== Triglyceride species in visceral adipose tissue of control-diet C57BL/6 mice bearing MC38 tumors ==

C57BL/6 mice ate a control diet for two months and then carried subcutaneous MC38 colon tumors for three weeks. At harvest their visceral fat was snap frozen. Neutral lipids were profiled by reversed-phase LC-MS in positive mode, and every species reported is a triacylglycerol named by total acyl carbons and double bonds.

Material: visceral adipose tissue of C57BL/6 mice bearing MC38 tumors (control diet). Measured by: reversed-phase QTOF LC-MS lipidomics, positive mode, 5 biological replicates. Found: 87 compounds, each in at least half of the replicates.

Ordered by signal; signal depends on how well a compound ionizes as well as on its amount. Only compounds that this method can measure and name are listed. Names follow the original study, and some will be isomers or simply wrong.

  TG 52:3
  TG 54:4
  TG 54:5
  TG 52:4
  TG 50:2
  TG 52:2
  TG 54:3
  TG 50:3
  TG 50:1
  TG 54:6
  TG 48:1
  TG 48:2
  TG 50:4
  TG 52:5
  TG 56:7
  TG 54:7
  TG 54:2
  TG 56:5
  TG 48:0
  TG 56:4
  TG 52:1
  TG 56:8
  TG 48:3
  TG 51:3
  TG 56:6
  TG 53:4
  TG 53:3
  TG 46:1
  TG 51:2
  TG 56:3
  TG 46:2
  TG 58:9
  TG 50:5
  TG 46:0
  TG 53:5
  TG 51:4
  TG 49:2
  TG 58:10
  TG 53:2
  TG 58:8
  TG 48:4
  TG 42:3
  TG 49:1
  TG 56:9
  TG 52:6
  TG 55:3
  TG 46:3
  TG 51:1
  TG 44:2
  TG 42:2
  TG 54:1
  TG 44:1
  TG 49:3
  TG 50:0
  TG 56:2
  TG 58:6
  TG 51:5
  TG 52:0
  TG 58:5
  TG 58:4
  TG 55:2
  TG 58:3
  TG 53:1
  TG 58:2
  TG 54:8
  TG 54:0
  TG 56:1
  TG 60:3
  TG 49:0
  TG 58:1
  TG 60:5
  TG 56:0
  TG 60:11
  TG 57:2
  TG 59:3
  TG 60:4
  TG 56:10
  TG 60:2
  TG 55:1
  TG 58:0
  TG 60:1
  TG 59:2
  TG 62:3
  TG 62:1
  TG 48:6
  TG 62:2
  TG 64:2: detected in 3 of 5

TG 52:3, TG 54:4, TG 54:5 and TG 52:4 lead the list. These species are built from palmitate, oleate and linoleate, the main fatty acids stored in mouse adipocyte lipid droplets.